== Alcohol dehydrogenase class-3 (ADH5), Equus caballus ==

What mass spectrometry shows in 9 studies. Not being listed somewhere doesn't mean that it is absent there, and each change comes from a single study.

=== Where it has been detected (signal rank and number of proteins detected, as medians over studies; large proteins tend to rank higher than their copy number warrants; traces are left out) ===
- articular cartilage — no. 130 of 3000 (1 study)
- right atrium — no. 170 of 3000 (1 study)
- left ventricle — no. 240 of 2700 (1 study)
- common digital extensor tendon — no. 280 of 3800 (1 study)
- superficial digital flexor tendon — no. 310 of 4600 (1 study)
- left atrium — no. 260 of 2800 (2 studies, 200 to 310)
- deep digital flexor tendon — no. 350 of 3900 (1 study)
- uterine fluid — no. 140 of 360 (1 study)
- dental pulp — no. 230 of 880 (1 study)
- endometrium — no. 420 of 2000 (1 study)
- synovial fluid — no. 270 of 670 (1 study)
- yolk sac fluid — no. 390 of 660 (1 study)
- myofibroblasts — no. 1200 of 3200 (1 study)